Triton X-100-soluble proteins of mouse quadriceps muscle from wild-type and BAG3 P209L-overexpressing mice (1 to 218 of 3061)

Quadriceps muscle from young mice was homogenised in Triton X-100 buffer, and the soluble supernatant after centrifugation was analysed. Half the animals overexpress human BAG3 with the P209L mutation, a model of myofibrillar myopathy 6; BAG3 is a co-chaperone that directs damaged muscle proteins to autophagy. This page pools the wild-type and mutant animals.

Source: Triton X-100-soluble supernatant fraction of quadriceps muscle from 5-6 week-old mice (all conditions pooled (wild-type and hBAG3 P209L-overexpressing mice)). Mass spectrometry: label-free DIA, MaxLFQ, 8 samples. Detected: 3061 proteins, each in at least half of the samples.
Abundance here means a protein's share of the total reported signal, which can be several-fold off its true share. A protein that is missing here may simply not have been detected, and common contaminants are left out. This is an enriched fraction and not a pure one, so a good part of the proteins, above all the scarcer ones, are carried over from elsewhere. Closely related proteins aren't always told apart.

1. Ckm [P07310] — 26000 ppm, usual location: cytoplasm
2. Ldha [P06151] — 24000 ppm, usual location: cytoplasm
3. Gapdh [P16858] — 19000 ppm, usual location: cytoplasm and cytosol
4. Pkm [P52480] — 15000 ppm, usual location: cytoplasm and nucleus
5. Eno3 [P21550] — 14000 ppm, usual location: cytoplasm
6. Slc25a4 [P48962] — 13000 ppm, usual location: mitochondrion and membrane
7. Atp2a1 [Q8R429] — 13000 ppm, usual location: endoplasmic reticulum and sarcoplasmic reticulum membrane
8. Casq1 [O09165] — 12000 ppm, usual location: endoplasmic reticulum and sarcoplasmic reticulum
9. Actc1/Acta1 [P68033] — 10000 ppm, usual location: cytoplasm and cytoskeleton
10. Pygm [Q9WUB3] — 9500 ppm
11. Aldoa [P05064] — 9400 ppm, usual location: cytoplasm and myofibril
12. Alb [P07724] — 9200 ppm, usual location: secreted
13. Pvalb [P32848] — 9000 ppm
14. Atp5f1b [P56480] — 8900 ppm, usual location: mitochondrion
15. Ak1 [Q9R0Y5] — 8800 ppm, usual location: cytoplasm
16. Hba [P01942] — 8100 ppm
17. Atp2a3/Atp2a1 [Q64518] — 8000 ppm, usual location: endoplasmic reticulum and sarcoplasmic reticulum membrane
18. Acta1 [P68134] — 7300 ppm, usual location: cytoplasm and cytoskeleton
19. Mdh2 [P08249] — 7200 ppm, usual location: mitochondrion
20. Hbb-bs [A8DUK4] — 7000 ppm
21. Myl1 [P05977] — 6700 ppm
22. Pgk2/Pgk1 [P09041] — 6700 ppm, usual location: cytoplasm
23. Tpi1 [P17751] — 6400 ppm, usual location: cytoplasm
24. Atp5f1a [Q03265] — 6400 ppm, usual location: mitochondrion and cell membrane
25. Myh3/Myh8/Myh4/… [P13541] — 6300 ppm, usual location: cytoplasm and myofibril
26. Pgam2 [O70250] — 6300 ppm
27. Pgm1 [Q9D0F9] — 6100 ppm, usual location: cytoplasm
28. Pgk1 [P09411] — 6000 ppm, usual location: cytoplasm and cytosol
29. Srl [Q7TQ48] — 5900 ppm, usual location: sarcoplasmic reticulum lumen and sarcoplasmic reticulum membrane
30. Myh4 [Q5SX39] — 5400 ppm, usual location: cytoplasm and myofibril
31. Aco2 [Q99KI0] — 5000 ppm, usual location: mitochondrion
32. Myh6/Myh7 [Q02566] — 5000 ppm, usual location: cytoplasm and myofibril
33. Mtco2 [P00405] — 4900 ppm, usual location: mitochondrion
34. Park7 [Q99LX0] — 4700 ppm, usual location: cell membrane and cytoplasm
35. Gpi [P06745] — 4500 ppm, usual location: cytoplasm and secreted
36. Myh8/Myh4/Myh1 [P13542] — 4500 ppm, usual location: cytoplasm and myofibril
37. Tpm2 [P58774] — 4400 ppm, usual location: cytoplasm and cytoskeleton
38. Cox5a [P12787] — 4300 ppm, usual location: mitochondrion
39. Ca3 [P16015] — 4200 ppm, usual location: cytoplasm
40. Tnnc2 [P20801] — 4100 ppm
41. Mb [P04247] — 4100 ppm, usual location: cytoplasm and sarcoplasm
42. Mdh1 [P14152] — 4000 ppm, usual location: cytoplasm and cytosol
43. Tpm1 [P58771] — 4000 ppm, usual location: cytoplasm and cytoskeleton
44. Myh7b/Myh3/Myh8/… [A2AQP0] — 3900 ppm, usual location: membrane
45. Eef1a1/Eef1a2 [P10126] — 3800 ppm, usual location: cytoplasm and nucleus
46. Pfkm [P47857] — 3500 ppm, usual location: cytoplasm and cell projection
47. Hbb-b1 [P02088] — 3500 ppm
48. Myh2 [G3UW82] — 3500 ppm, usual location: cytoplasm and myofibril
49. Adss1 [P28650] — 3500 ppm, usual location: cytoplasm and membrane
50. Cs [Q9CZU6] — 3300 ppm, usual location: mitochondrion
51. Eno1 [P17182] — 3300 ppm, usual location: cytoplasm and cell membrane
52. Rtn2 [O70622] — 3300 ppm, usual location: endoplasmic reticulum and sarcoplasmic reticulum membrane
53. Ldb3 [Q9JKS4] — 3200 ppm, usual location: cytoplasm and perinuclear region
54. Hspa8 [P63017] — 3200 ppm, usual location: cytoplasm and melanosome
55. Atp5f1d [Q9D3D9] — 3200 ppm, usual location: mitochondrion
56. Eef1a2 [P62631] — 3100 ppm, usual location: endoplasmic reticulum
57. Mybpc2 [Q5XKE0] — 3100 ppm
58. Cox4i1 [P19783] — 3000 ppm, usual location: mitochondrion
59. Aldoart2 [A6ZI47] — 3000 ppm
60. Tnnt3 [Q9QZ47] — 3000 ppm
61. Fabp3 [P11404] — 2900 ppm, usual location: cytoplasm
62. Vdac1 [Q60932] — 2900 ppm, usual location: mitochondrion and cell membrane
63. Gpd1 [P13707] — 2900 ppm, usual location: cytoplasm
64. Slc25a3 [Q8VEM8] — 2800 ppm, usual location: mitochondrion
65. Atp5mf [P56135] — 2800 ppm, usual location: mitochondrion
66. Got2 [P05202] — 2700 ppm, usual location: mitochondrion and cell membrane
67. Myom2 [Q14BI5] — 2700 ppm
68. Fabp4 [P04117] — 2600 ppm, usual location: cytoplasm and nucleus
69. Uqcrc1 [Q9CZ13] — 2500 ppm, usual location: mitochondrion
70. Ahnak [E9Q616] — 2500 ppm
71. Got1 [P05201] — 2500 ppm, usual location: cytoplasm
72. Myl4 [P09541] — 2500 ppm
73. Hsp90ab1 [P11499] — 2400 ppm, usual location: cytoplasm and melanosome
74. Cycs [P62897] — 2400 ppm, usual location: mitochondrion
75. Ndrg2 [Q9QYG0] — 2400 ppm, usual location: cytoplasm and perinuclear region
76. Tnni2 [P13412] — 2300 ppm
77. Atp5po [Q9DB20] — 2300 ppm, usual location: mitochondrion
78. Anxa6 [P14824] — 2200 ppm, usual location: cytoplasm and melanosome
79. Idh3a [Q9D6R2] — 2100 ppm, usual location: mitochondrion
80. Atp5pf [P97450] — 2100 ppm, usual location: mitochondrion
81. Prdx4 [O08807] — 2000 ppm, usual location: cytoplasm and endoplasmic reticulum
82. Ckmt2 [Q6P8J7] — 2000 ppm, usual location: mitochondrion
83. Akr1b1 [P45376] — 2000 ppm, usual location: cytoplasm
84. Bin1 [O08539] — 2000 ppm, usual location: nucleus and cytoplasm
85. Ampd1 [Q3V1D3] — 2000 ppm
86. Myl6 [Q60605] — 2000 ppm
87. Pdlim7 [Q3TJD7] — 2000 ppm, usual location: cytoplasm and cytoskeleton
88. Lgals1 [P16045] — 2000 ppm, usual location: secreted and extracellular space
89. Cox6b1 [P56391] — 2000 ppm, usual location: mitochondrion
90. Prdx1 [P35700] — 1900 ppm, usual location: cytoplasm
91. Apobec2 [Q9WV35] — 1900 ppm
92. Rps27a [P62983] — 1900 ppm, usual location: cytoplasm and nucleus
93. Pgm5 [Q8BZF8] — 1900 ppm, usual location: cell junction and adherens junction
94. Myom1 [Q62234] — 1900 ppm, usual location: cytoplasm and myofibril
95. Cryab [P23927] — 1900 ppm, usual location: cytoplasm and cytosol
96. Dlst [Q9D2G2] — 1800 ppm, usual location: mitochondrion and nucleus
97. Agl [F8VPN4] — 1800 ppm
98. Tubb4b/Tubb4a [P68372] — 1800 ppm, usual location: cytoplasm and cytoskeleton
99. Hspb1 [P14602] — 1700 ppm, usual location: cytoplasm and nucleus
100. Ogdh [Q60597] — 1700 ppm, usual location: mitochondrion and nucleus
101. Slc25a12 [Q8BH59] — 1700 ppm, usual location: mitochondrion
102. Ywhag [P61982] — 1600 ppm, usual location: cytoplasm and cytosol
103. Trim72 [Q1XH17] — 1600 ppm, usual location: cell membrane and sarcolemma
104. Sod1 [P08228] — 1600 ppm, usual location: cytoplasm and nucleus
105. Ndufb11 [O09111] — 1600 ppm, usual location: mitochondrion
106. Cox6c [Q9CPQ1] — 1600 ppm, usual location: mitochondrion
107. Dlat [Q8BMF4] — 1500 ppm, usual location: mitochondrion
108. Sdha [Q8K2B3] — 1500 ppm, usual location: mitochondrion
109. Sucla2 [Q9Z2I9] — 1500 ppm, usual location: mitochondrion
110. Pdhb [Q9D051] — 1500 ppm, usual location: mitochondrion
111. Fhl1 [P97447] — 1500 ppm, usual location: cytoplasm and nucleus
112. Tf [Q921I1] — 1500 ppm, usual location: secreted
113. Dld [O08749] — 1500 ppm, usual location: mitochondrion and nucleus
114. Uqcrc2 [Q9DB77] — 1500 ppm, usual location: mitochondrion
115. Tuba4a/Tuba1c/Tuba8 [P68368] — 1500 ppm, usual location: cytoplasm and cytoskeleton
116. Gstm1 [P10649] — 1500 ppm, usual location: cytoplasm
117. Pdha1 [P35486] — 1500 ppm, usual location: mitochondrion
118. Pebp1 [P70296] — 1400 ppm, usual location: cytoplasm
119. Cox7a1 [P56392] — 1400 ppm, usual location: mitochondrion
120. Actb/Actg1 [P60710] — 1400 ppm, usual location: cytoplasm and cytoskeleton
121. Atp5pb [Q9CQQ7] — 1400 ppm, usual location: mitochondrion
122. Ndufa13 [Q9ERS2] — 1400 ppm, usual location: mitochondrion and nucleus
123. Cyc1 [Q9D0M3] — 1400 ppm, usual location: mitochondrion
124. Mylk2 [Q8VCR8] — 1400 ppm, usual location: cytoplasm
125. Atp5f1c [Q91VR2] — 1400 ppm, usual location: mitochondrion
126. Sdhb [Q9CQA3] — 1400 ppm, usual location: mitochondrion
127. Eef2 [P58252] — 1300 ppm, usual location: cytoplasm and nucleus
128. H1-2/H1-4/H1-3 [P15864] — 1300 ppm, usual location: nucleus and chromosome
129. Atp5me [Q06185] — 1300 ppm, usual location: mitochondrion
130. Uqcrb [Q9D855] — 1300 ppm, usual location: mitochondrion
131. Flnc [Q8VHX6] — 1300 ppm, usual location: cytoplasm and membrane
132. Acyp2 [P56375] — 1300 ppm
133. Vdac2 [Q60930] — 1300 ppm, usual location: mitochondrion and membrane
134. Hadhb [Q99JY0] — 1300 ppm, usual location: mitochondrion and endoplasmic reticulum
135. Vdac3 [Q60931] — 1300 ppm, usual location: mitochondrion and membrane
136. Ywhae [P62259] — 1200 ppm, usual location: nucleus and cytoplasm
137. Vcp [Q01853] — 1200 ppm, usual location: cytoplasm and cytosol
138. Anxa2 [P07356] — 1200 ppm, usual location: secreted and extracellular space
139. Slc25a11 [Q9CR62] — 1200 ppm, usual location: mitochondrion
140. Cfl2 [P45591] — 1200 ppm, usual location: nucleus and cytoplasm
141. Ugp2 [Q91ZJ5] — 1200 ppm, usual location: cytoplasm
142. Atp5pd [Q9DCX2] — 1200 ppm, usual location: mitochondrion
143. Hspe1 [Q64433] — 1200 ppm, usual location: mitochondrion
144. Nme1/Nme2 [P15532] — 1200 ppm, usual location: cytoplasm and nucleus
145. Eif5a [P63242] — 1200 ppm, usual location: cytoplasm and nucleus
146. Suclg1 [Q9WUM5] — 1200 ppm, usual location: mitochondrion
147. Ndufa4 [Q62425] — 1200 ppm, usual location: mitochondrion
148. Uqcr10 [Q8R1I1] — 1200 ppm, usual location: mitochondrion
149. Arl6ip5 [Q8R5J9] — 1100 ppm, usual location: endoplasmic reticulum and cell membrane
150. Rtn4 [Q99P72] — 1100 ppm, usual location: endoplasmic reticulum and cell membrane
151. Ppia [P17742] — 1100 ppm, usual location: cytoplasm and secreted
152. Pdlim5 [Q8CI51] — 1100 ppm, usual location: postsynaptic density and presynapse
153. Atp1a2 [Q6PIE5] — 1100 ppm, usual location: membrane and cell membrane
154. Ndufs1 [Q91VD9] — 1100 ppm, usual location: mitochondrion
155. H2bc7/H2bc14/H2bc3/… [P10853] — 1100 ppm, usual location: nucleus and chromosome
156. Prdx3 [P20108] — 1100 ppm, usual location: mitochondrion and cytoplasm
157. Hint1 [P70349] — 1100 ppm, usual location: cytoplasm and nucleus
158. Ndufb8 [Q9D6J5] — 1100 ppm, usual location: mitochondrion
159. Idh3g [P70404] — 1100 ppm, usual location: mitochondrion
160. Tmem38a [Q3TMP8] — 1100 ppm, usual location: sarcoplasmic reticulum membrane and nucleus
161. Myot [Q9JIF9] — 1100 ppm, usual location: cell membrane and sarcolemma
162. Tmem109 [Q3UBX0] — 1100 ppm, usual location: nucleus and endoplasmic reticulum
163. Uqcrfs1 [Q9CR68] — 1100 ppm, usual location: mitochondrion
164. Jsrp1 [Q3MI48] — 1100 ppm, usual location: sarcoplasmic reticulum membrane and endoplasmic reticulum
165. Uqcrq [Q9CQ69] — 1100 ppm, usual location: mitochondrion
166. Cox5b [P19536] — 1100 ppm, usual location: mitochondrion
167. Fh [P97807] — 1100 ppm, usual location: mitochondrion and cytoplasm
168. Prdx2 [Q61171] — 1100 ppm, usual location: cytoplasm
169. Hspb6 [Q5EBG6] — 1100 ppm, usual location: cytoplasm and nucleus
170. Etfa [Q99LC5] — 1000 ppm, usual location: mitochondrion
171. Vapa [Q9WV55] — 1000 ppm, usual location: endoplasmic reticulum and cell membrane
172. Gpd2 [Q64521] — 1000 ppm, usual location: mitochondrion
173. Eno2 [P17183] — 1000 ppm, usual location: cytoplasm and cell membrane
174. Ndufb10 [Q9DCS9] — 1000 ppm, usual location: mitochondrion
175. Ndufs8 [Q8K3J1] — 1000 ppm, usual location: mitochondrion
176. Hhatl [Q9D1G3] — 1000 ppm, usual location: endoplasmic reticulum
177. Gyg1 [Q9R062] — 990 ppm, usual location: cytoplasm and nucleus
178. Ndufs3 [Q9DCT2] — 980 ppm, usual location: mitochondrion
179. Cox7c [P17665] — 970 ppm, usual location: mitochondrion
180. Idh3b [Q91VA7] — 950 ppm
181. Nme2 [Q01768] — 940 ppm, usual location: cytoplasm and cell projection
182. Fkbp1a [P26883] — 920 ppm, usual location: cytoplasm and cytosol
183. Prdx6 [O08709] — 920 ppm, usual location: cytoplasm and lysosome
184. Hspa5 [P20029] — 920 ppm, usual location: endoplasmic reticulum and melanosome
185. Gstp1 [P19157] — 920 ppm, usual location: cytoplasm and mitochondrion
186. Sh3bgr [Q9WUZ7] — 910 ppm
187. Ndufb6 [Q3UIU2] — 910 ppm, usual location: mitochondrion
188. Hspa9 [P38647] — 900 ppm, usual location: mitochondrion and nucleus
189. Serpinb6 [Q60854] — 900 ppm, usual location: cytoplasm
190. Fmod [P50608] — 900 ppm, usual location: secreted and extracellular space
191. Ndufv1 [Q91YT0] — 900 ppm, usual location: mitochondrion
192. Tufm [Q8BFR5] — 890 ppm, usual location: mitochondrion
193. Ube2n [P61089] — 880 ppm, usual location: nucleus and cytoplasm
194. Cacna2d1 [O08532] — 880 ppm, usual location: membrane and cell membrane
195. Pdlim3 [O70209] — 870 ppm, usual location: cytoplasm and myofibril
196. Apoo [Q9DCZ4] — 870 ppm, usual location: mitochondrion and endoplasmic reticulum
197. Sar1b [Q9CQC9] — 860 ppm, usual location: endoplasmic reticulum and Golgi
198. Pfn1 [P62962] — 860 ppm, usual location: cytoplasm and cytoskeleton
199. Ndufa2 [Q9CQ75] — 860 ppm, usual location: mitochondrion
200. Ndufs7 [Q9DC70] — 850 ppm, usual location: mitochondrion
201. Macrod1 [Q922B1] — 830 ppm, usual location: nucleus
202. Myl2 [P51667] — 830 ppm, usual location: cytoplasm and myofibril
203. Cpt1b [Q924X2] — 820 ppm, usual location: mitochondrion
204. Prdx5 [P99029] — 820 ppm, usual location: mitochondrion and cytoplasm
205. Slc25a5 [P51881] — 820 ppm, usual location: mitochondrion and membrane
206. Nipsnap2 [O55126] — 810 ppm, usual location: mitochondrion and cytoplasm
207. Sod2 [P09671] — 810 ppm, usual location: mitochondrion
208. Cavin1 [O54724] — 800 ppm, usual location: membrane and caveola
209. Atp5mg [Q9CPQ8] — 800 ppm, usual location: mitochondrion
210. H4c1 [P62806] — 800 ppm, usual location: nucleus and chromosome
211. Acadvl [P50544] — 800 ppm, usual location: mitochondrion
212. Hadha [Q8BMS1] — 800 ppm, usual location: mitochondrion
213. Pygl [Q9ET01] — 800 ppm, usual location: cytoplasm and cytosol
214. Lum [P51885] — 780 ppm, usual location: secreted and extracellular space
215. Cmbl [Q8R1G2] — 780 ppm, usual location: cytoplasm and cytosol
216. Ndufv2 [Q9D6J6] — 770 ppm, usual location: mitochondrion
217. Ndufs2 [Q91WD5] — 770 ppm, usual location: mitochondrion
218. Ndufa9 [Q9DC69] — 770 ppm, usual location: mitochondrion

Creatine kinase and glycolytic enzymes such as lactate dehydrogenase A, GAPDH, pyruvate kinase, beta-enolase and aldolase head the list, matching the cytosol of fast-twitch muscle, together with parvalbumin and myoglobin. Albumin and haemoglobin come from blood retained in the tissue. Some sarcomeric proteins also appear, since myofibrils are not fully removed by this fractionation.